**hmbsb (Porphobilinogen deaminase), Danio rerio**

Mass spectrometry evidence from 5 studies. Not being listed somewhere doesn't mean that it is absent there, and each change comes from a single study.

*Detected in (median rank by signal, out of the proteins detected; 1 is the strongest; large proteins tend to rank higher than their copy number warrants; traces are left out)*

  larval trunk [no. 580 of 5700 (1 study)]
  atrium [no. 720 of 5300 (1 study)]
  PAC2 cells [no. 1500 of 6400 (1 study)]
  ventricle [no. 1800 of 5000 (1 study)]
  larva [no. 2800 of 6000 (1 study)]
  liver [no. 3400 of 5200 (1 study)]